# XGD1, Xylogalacturonan beta-1,3-xylosyltransferase in Arabidopsis thaliana

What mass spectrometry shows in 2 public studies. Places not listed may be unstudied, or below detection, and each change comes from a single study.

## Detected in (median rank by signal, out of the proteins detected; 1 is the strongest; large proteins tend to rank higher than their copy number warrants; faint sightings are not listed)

- whole plant [no. 4500 of 10000 (1 study)]

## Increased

- nitrogen starvation vs control with nitrogen, in atg5 knockout, in Arabidopsis thaliana plants: quantified only in atg5 N starvation (n=4)
- nitrogen starvation vs control with nitrogen, in atg8 nine-gene mutant, in Arabidopsis thaliana plants: quantified only in atg8 N starvation (n=4)